PF3D7_1129300 (Uncharacterized protein), Plasmodium falciparum

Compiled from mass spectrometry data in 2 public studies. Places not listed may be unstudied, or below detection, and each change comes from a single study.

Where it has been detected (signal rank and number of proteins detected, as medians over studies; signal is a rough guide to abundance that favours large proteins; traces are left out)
• gametocytes  no. 1600 of 4700 (1 study)

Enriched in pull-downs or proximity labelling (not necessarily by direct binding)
• PhIL1-BirA-GFP with biotin vs wild-type 3D7 with biotin — streptavidin pull-downs from Plasmodium falciparum PfPhIL1-BirA-GFP blood-stage parasites vs streptavidin pull-downs from Plasmodium falciparum 3D7 blood-stage parasites — 8.4x (n=2)
• PhIL1-BirA-GFP with biotin vs wild-type 3D7 with biotin — streptavidin pull-downs from Plasmodium falciparum PfPhIL1-BirA-GFP blood-stage parasites, biotinylated peptide eluate vs streptavidin pull-downs from Plasmodium falciparum 3D7 blood-stage parasites, biotinylated peptide eluate — 6x (n=2)